Title: Arabidopsis thaliana RPSaA Small ribosomal subunit protein uS2z

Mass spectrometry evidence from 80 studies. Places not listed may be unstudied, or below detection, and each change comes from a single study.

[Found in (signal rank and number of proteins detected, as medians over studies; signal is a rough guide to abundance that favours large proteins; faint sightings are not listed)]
embryo | rank 13 of 1900 (1 study)
cell suspension culture | rank 44 of 4800 (1 study)
whole plant | rank 80 of 4600 (5 studies, 38 to 210)
root | rank 120 of 5700 (6 studies, 13 to 500)
cultured cells | rank 96 of 3500 (3 studies, 89 to 150)
mature pollen | rank 110 of 3700 (1 study)
seedling | rank 130 of 3800 (20 studies, middle half 92 to 220)
rosette | rank 110 of 2500 (5 studies, 97 to 120)
shoot | rank 180 of 4400 (5 studies, 75 to 1600)
seedling (Arabidopsis thaliana with Actinacidiphila bryophytorum) | rank 140 of 2400 (1 study)
leaf trichomes | rank 93 of 940 (1 study)
seedling (Arabidopsis thaliana with Actinacidiphila cocklensis) | rank 150 of 2400 (1 study)
leaf | rank 180 of 2100 (17 studies, middle half 150 to 310)
dry seed | rank 210 of 2800 (1 study)
seed | rank 310 of 4400 (2 studies, 150 to 480)
leaf epidermis (Arabidopsis thaliana with Fusarium graminearum) | rank 410 of 3600 (1 study)
leaf epidermis | rank 520 of 3700 (1 study)

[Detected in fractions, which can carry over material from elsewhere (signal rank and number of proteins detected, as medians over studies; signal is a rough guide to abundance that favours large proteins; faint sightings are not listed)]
cell suspension culture, soluble fraction | rank 34 of 6000 (1 study)
seed, monosomes | rank 36 of 6300 (1 study)
seed, polysomes | rank 35 of 5300 (1 study)
hypocotyl, membranes | rank 15 of 910 (1 study)
inflorescence, nuclei-enriched extract | rank 32 of 3200 (1 study)
cultured cells, clathrin-coated vesicles | rank 93 of 3400 (1 study)
leaf, Golgi apparatus | rank 79 of 730 (1 study)
leaf, soluble fraction | rank 140 of 2000 (2 studies)
leaf, membranes | rank 220 of 2000 (2 studies, 160 to 270)
leaf, cell wall | rank 250 of 2300 (1 study)
leaf, thylakoid membranes | rank 240 of 2000 (1 study)
cotyledon, soluble fraction | rank 290 of 1800 (1 study)
leaf, ammonium sulfate fraction | rank 260 of 1300 (1 study)
root, plasma membrane | rank 570 of 4800 (1 study)
leaf apoplast, apoplastic fluid | rank 530 of 1800 (1 study)
hypocotyl, cytosol | rank 760 of 2900 (1 study)

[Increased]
phosphate vs phosphate-starved — Arabidopsis thaliana suspension cell cultures — 1.6× (n=4)
cold acclimation vs non-acclimated — apoplastic cell wall-associated proteins extracted with CaCl2 from rosettes of Arabidopsis thaliana accession Col-0 — 2.3× (n=4)
48 h phosphate resupply vs continued phosphate starvation — shoots of Arabidopsis thaliana seedlings — 2.1× (n=4)

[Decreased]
Cvi-0 vs Col-0, imbibed seeds, monosomal fraction — seeds of Arabidopsis thaliana accession Cvi-0 vs seeds of Arabidopsis thaliana accession Col-0 — 2.9× (n=3)

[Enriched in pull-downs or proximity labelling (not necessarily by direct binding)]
UV crosslinked vs non-crosslinked oligo(dT) capture — oligo(dT) RNA interactome capture pull-downs from leaves of mature Arabidopsis thaliana Col-0 plants — 2.8× (n=4)
SWP73A-YFP pull-down vs YFP-only control — anti-GFP pull-downs from three-week-old Arabidopsis thaliana plants — 2.2× (n=6)
AtMC3-GFP pull-down vs wild-type (no GFP) pull-down, both after water withdrawal for 5 days — anti-GFP pull-downs from 3-week-old Arabidopsis thaliana plants — 5.8× (n=4)

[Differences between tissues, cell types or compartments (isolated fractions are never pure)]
purified trichomes vs trichome-depleted leaf — Arabidopsis thaliana — 2.5× lower (n=4)

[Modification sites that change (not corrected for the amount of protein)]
K170 ubiquitination (K-ε-GG) (Q08682): dexamethasone (10 µM, 6 h, VND7 induction) vs mock, in VND7-VP16-GR line — 10-day-old Arabidopsis thaliana seedlings — 1.9× higher (n=4)